Title: Cricetulus griseus I79_011006 – Guanine nucleotide-binding protein subunit beta-2-like 1

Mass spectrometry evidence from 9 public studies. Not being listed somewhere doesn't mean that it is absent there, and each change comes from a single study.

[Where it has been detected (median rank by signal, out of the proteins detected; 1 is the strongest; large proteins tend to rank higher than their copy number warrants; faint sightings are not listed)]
- CHO-K1GS cells: no. 12 of 4700 (1 study)
- CHO-K1 cells: no. 120 of 3000 (5 studies, 44 to 140)
- V79 cells: no. 170 of 2200 (1 study)
- CHO cells: no. 280 of 1100 (1 study)

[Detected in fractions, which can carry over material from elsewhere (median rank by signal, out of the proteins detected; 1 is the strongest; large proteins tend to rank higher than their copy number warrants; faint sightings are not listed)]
- CHO cells, subcellular fractions pooled: no. 400 of 4600 (1 study)
- CHO cells, culture medium: no. 330 of 1400 (1 study)